## PP_1184 – Dienelactone hydrolase family protein in Pseudomonas putida [Q88NM3]

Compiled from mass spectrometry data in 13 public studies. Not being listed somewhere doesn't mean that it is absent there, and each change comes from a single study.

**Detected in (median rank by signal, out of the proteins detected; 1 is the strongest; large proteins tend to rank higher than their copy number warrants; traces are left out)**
* cultured cells — no. 770 of 2000 (13 studies, middle half 700 to 920)

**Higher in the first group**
* fleQ deletion vs parent strain, in engineered Pseudomonas putida KT2440 strain 2162 cells: 1.6-fold (n=4)
* evolved strain LSM1 vs parental strain JE3692, both in high sugar mixture medium, in cells of engineered Pseudomonas putida KT2440 strains: 2.5-fold (n=4)
* CRISPRi of PP_0812, PP_0815 vs control strain, in Pseudomonas putida KT2440 isoprenol-producing CRISPRi strains: 2.4-fold (n=3)
* CRISPRi of PP_0813, PP_0815, PP_1317 vs control strain, in Pseudomonas putida KT2440 isoprenol-producing CRISPRi strains: 2.9-fold (n=3)

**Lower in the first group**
* L-malate added to D-alanine vs D-alanine alone, in engineered Pseudomonas putida KT2440 strain grown in M9 minimal medium: 2-fold (n=3)
* isoprenol vs no isoprenol, in Pseudomonas putida KT2440 strain HGL0640 cultured in M9 glucose medium: 1.9-fold (n=3)
* 50 uM PQQ vs DMSO, start-phase culture, in Pseudomonas putida KT2440 cells: 2-fold (n=4)